## PS 34:1

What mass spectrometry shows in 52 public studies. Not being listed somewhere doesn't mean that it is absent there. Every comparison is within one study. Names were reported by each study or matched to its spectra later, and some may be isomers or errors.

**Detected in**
* liver (Mus musculus) [5 studies]
* blood plasma (Homo sapiens) [3 studies]
* retina (Mus musculus) [3 studies]
* sciatic nerve (Mus musculus) [3 studies]
* head (Drosophila melanogaster) [2 studies]
* Huh-7 Lok cells (Homo sapiens) [2 studies]
* eggs (Aedes albopictus) [1 study]
* leaf (Arabidopsis thaliana) [1 study]
* root (Arabidopsis thaliana) [1 study]
* white adipose tissue (Homo sapiens) [1 study]
* Huh7 cells (Homo sapiens) [1 study]
* subcutaneous adipose tissue (Homo sapiens) [1 study]
* GSC 8-11 cells (Homo sapiens) [1 study]
* liver (Homo sapiens) [1 study]
* BT-549 cells (Homo sapiens) [1 study]
* cerebrospinal fluid (Homo sapiens) [1 study]
* esophagus (Homo sapiens) [1 study]
* prostate (Homo sapiens) [1 study]
* hepatocytes (Homo sapiens) [1 study]
* HCT116 cells (Homo sapiens) [1 study]
* brain organoids (Homo sapiens) [1 study]
* adipose stem cells (Homo sapiens) [1 study]
* HEK293T cells (Homo sapiens) [1 study]
* frontal cortex (Homo sapiens) [1 study]
* Hep3B cells (Homo sapiens) [1 study]
* glioblastoma stem cells (Homo sapiens) [1 study]
* A549 cells (Homo sapiens) [1 study]
* C2C12 cells (Mus musculus) [1 study]
* adrenal gland (Mus musculus) [1 study]
* ear skin (Mus musculus) [1 study]
* eye (Mus musculus) [1 study]
* small intestine (Mus musculus) [1 study]
* kidney (Mus musculus) [1 study]
* blood plasma (Mus musculus) [1 study]
* dorsal root ganglion (Mus musculus) [1 study]
* cecal contents (Mus musculus) [1 study]
* epididymal adipose tissue (Mus musculus) [1 study]
* skeletal muscle (Mus musculus) [1 study]
* RAW264.7 cells (Mus musculus) [1 study]
* entorhinal cortex (Mus musculus) [1 study]
* primary visual cortex (Mus musculus) [1 study]
* cortical neurons (Mus musculus) [1 study]
* lung airways (Mus musculus) [1 study]
* brain (Mus musculus) [1 study]
* spinal cord (Mus musculus) [1 study]
* blood serum (Mus musculus) [1 study]
* bone marrow myeloid cells (Mus musculus) [1 study]
* embryonic cerebral cortex (Mus musculus) [1 study]
* CD4+ T cells (Mus musculus) [1 study]
* blood plasma (Rattus norvegicus) [1 study]
* distal colon (Rattus norvegicus) [1 study]
* colon (Rattus norvegicus) [1 study]
* intestinal neoplasm (Rattus norvegicus) [1 study]
* cultured cells (Trypanosoma brucei brucei) [1 study]

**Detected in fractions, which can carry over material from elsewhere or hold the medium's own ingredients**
* corpus luteum, lipid droplets (Bos taurus) [1 study]
* frontal cortex, extracellular vesicles (Homo sapiens) [1 study]
* RAW264.7 cells, dense microsomes (Mus musculus) [1 study]
* RAW264.7 cells, mitochondria (Mus musculus) [1 study]
* RAW264.7 cells, nucleus (Mus musculus) [1 study]
* RAW264.7 cells, plasma membrane (Mus musculus) [1 study]

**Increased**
* Cre-positive (Myrf loss) vs Cre-negative, 6 weeks after tamoxifen — brain of Plp1-iCKO-Myrf mice — 2.1× (n=3)
* fish oil vs control — colon of rats — 1.6× (n=3)
* infarct region 3 h after ischemia/reperfusion vs sham control — left ventricle heart tissue of mice — 2× (n=6)
* infarct region 24 h after ischemia/reperfusion vs sham control — left ventricle heart tissue of mice — 6.6× (n=6)
* infarct region 3 days after ischemia/reperfusion vs sham control — left ventricle heart tissue of mice — 5.7× (n=6)
* infarct region 7 days after ischemia/reperfusion vs sham control — left ventricle heart tissue of mice — 4.7× (n=6); this study has 2 more such comparisons
* fatty acid-enriched medium vs untreated — cultured primary human hepatocytes — 2.2× (n=4)
* Cre-positive (Myrf loss) vs Cre-negative, 12 weeks after tamoxifen — spinal cord of Plp1-iCKO-Myrf mice — 2.3× (n=5)
* 10 days after rotator cuff tear vs before tear — left supraspinatus muscle of rats — 1.9× (n=5)
* 30 days after rotator cuff tear vs before tear — left supraspinatus muscle of rats — 2.9× (n=5)

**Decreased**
* 2 µM fumonisin B1 vs vehicle (0.1% DMSO) — human A549 lung cancer cells grown in 20% FBS with 13C-serine — 2.4× (n=3)
* high-fat diet (placebo water) vs chow diet — cecal contents of C57BL/6J mice — quantified only in B6 chow (n=3)
* esophageal adenocarcinoma vs healthy normal esophagus — esophageal biopsy tissue from patients — 5.9× (n=10)
* CMPD1 (25 µM, 14 days) persister cells vs untreated parent cells — human RKI1 patient-derived glioblastoma stem cells — 5.7× (n=3)
* outer layer of 3D spheroid vs 2D monolayer — human HCT 116 colon carcinoma cells — 1.7× (n=4)
* macrophage Hif1a knockout vs wild type, maternal high-fat diet and control diet for offspring — liver of adult male C57BL/6 mice — 1.9× (n=5)

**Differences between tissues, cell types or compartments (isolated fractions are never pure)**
* infarct vs remote region 3 days after ischemia/reperfusion — left ventricle heart tissue of mice — 2.7× higher (n=6)